== ehd4 (EH domain-containing protein 4) in Danio rerio ==

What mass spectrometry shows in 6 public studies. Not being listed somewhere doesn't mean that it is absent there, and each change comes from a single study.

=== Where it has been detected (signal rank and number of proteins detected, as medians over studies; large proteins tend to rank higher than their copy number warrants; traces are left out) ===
- ventricle | no. 450 of 5000 (1 study)
- atrium | no. 640 of 5300 (1 study)
- heart | no. 670 of 1200 (1 study)
- gastrointestinal tract | no. 900 of 1700 (1 study)
- liver | no. 2900 of 5200 (1 study)
- larval trunk | no. 3900 of 6800 (1 study)
- embryo | no. 4800 of 7700 (1 study)